IntS12, Integrator complex subunit 12, Drosophila melanogaster

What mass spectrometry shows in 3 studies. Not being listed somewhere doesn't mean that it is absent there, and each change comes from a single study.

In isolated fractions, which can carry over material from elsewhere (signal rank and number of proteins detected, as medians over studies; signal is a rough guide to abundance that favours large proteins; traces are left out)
* embryo, nucleus | no. 610 of 3600 (1 study)

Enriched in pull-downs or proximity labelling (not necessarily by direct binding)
* NTAP-Ph pull-down vs mock pull-down, in anti-protein A pull-downs from cryo-milled Drosophila melanogaster embryos: quantified only in NTAP-Ph (n=3)
* FLAG-dIntS13 wild-type pull-down vs naive cells pull-down, in anti-FLAG pull-downs from nuclear extracts of Drosophila S2 cells: 4.3x (n=3)